== alsB (D-allose-binding periplasmic protein) in Escherichia coli ==

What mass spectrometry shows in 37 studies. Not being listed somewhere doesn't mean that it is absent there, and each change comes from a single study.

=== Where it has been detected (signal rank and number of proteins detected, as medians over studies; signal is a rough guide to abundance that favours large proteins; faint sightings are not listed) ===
cultured cells; rank 880 of 2000 (29 studies, middle half 680 to 1100)
cultured cells (Escherichia coli with Escherichia virus T7); rank 1200 of 2700 (1 study)
biofilm; rank 1400 of 2400 (1 study)

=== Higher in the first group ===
Escherichia coli MG1655 cells grown in LB | dnaKJ deletion vs wild type | 2.5x (n=2)
Escherichia coli MG1655 cells grown in LB | dnaKJ and lon deletion vs wild type | 1.7x (n=2)
Escherichia coli K-12 cells | editing-deficient IleRS vs wild-type IleRS, both with clpB deletion and valine added | 1.6x (n=4)
Escherichia coli K-12 cells | editing-deficient IleRS vs wild-type IleRS, both with clpB deletion and norvaline added | 2.7x (n=4)
Escherichia coli K-12 cells | norvaline added vs no addition, editing-deficient IleRS with clpB deletion | 2.1x (n=4)
Escherichia coli K-12 cells | norvaline added vs no addition, editing-deficient IleRS | 2.3x (n=4)
Escherichia coli clinical strain B36 cells | human serum vs RPMI medium, 2 h | 1.5x (n=6)
Escherichia coli K-12 DH5α cells grown in M9LB medium | exponential phase vs lag phase | 1.7x (n=3)
Escherichia coli K-12 DH5α cells grown in M9LB medium | early stationary phase vs exponential phase | 2.5x (n=3)
OOPS interphase (protein-RNA adducts) from UV-cross-linked Escherichia coli K-12 DH5α cells grown in M9LB medium | exponential phase vs lag phase | 2.2x (n=3)
Escherichia coli K-12 MG1655 cultures | 5x rnpA49 amplification vs rnpA49 parent, both at 30 C | 1.3x (n=2)
engineered formatotrophic Escherichia coli K4 strains | evolved K4Me1 vs K4e parental strain | quantified only in K4Me1 (n=3)
engineered formatotrophic Escherichia coli K4 strains | evolved K4Me2 vs K4e parental strain | quantified only in K4Me2 (n=3)
soluble fraction of E. coli delta metC cells grown in minimal medium to stationary phase | Resc4 expression vs natural metC expression | 1.7x (n=3)
Escherichia coli K-12 MG1655 cells in late stationary phase LB culture | tsp deletion vs wild type | 1.6x (n=3)

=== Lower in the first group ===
Escherichia coli K12 cells recovered from titanium discs after 24 h | nanopillar surface NW-850-5 vs smooth titanium control surface | 1.4x (n=3)
Escherichia coli K-12 MG1655 cells grown in MOPS glucose minimal medium | fur deletion vs wild type, anaerobic growth | 1.9x (n=3)
Escherichia coli K-12 MG1655 cells grown in MOPS glucose minimal medium | fur deletion vs wild type, aerobic growth | 1.6x (n=3)
Escherichia coli K-12 MG1655 cells grown in MOPS glucose minimal medium | aerobic vs anaerobic growth, wild type | 1.6x (n=3)
Escherichia coli K-12 cells growing in LB | 90 min outgrowth vs stationary phase (0 min) | 2.3x (n=2)
Escherichia coli ATCC 25922 grown to early stationary phase in Mueller-Hinton broth | nitroxoline-resistant mutant M1 vs wild type | 2.4x (n=4)
Escherichia coli ATCC 25922 grown to early stationary phase in Mueller-Hinton broth | nitroxoline-resistant mutant M10 vs wild type | 2.5x (n=4)
Escherichia coli K-12 MG1655 cultures | 5x rnpA49 amplification vs rnpA49 parent, both at 40 C | 1.3x (n=2)